PIPK domain-containing protein (PIP5K1C) in Cavia porcellus

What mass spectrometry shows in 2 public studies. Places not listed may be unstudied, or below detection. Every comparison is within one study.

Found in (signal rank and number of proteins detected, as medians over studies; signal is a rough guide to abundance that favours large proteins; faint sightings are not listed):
* retina	#1800 of 6600 (1 study)
* choroid	#4300 of 6700 (1 study)

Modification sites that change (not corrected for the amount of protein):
* S389 phosphorylation (XP_003460872.4): left ventricle free wall of guinea pig hearts | aortic constriction plus isoproterenol heart failure vs sham control | 3.4x lower (n=4)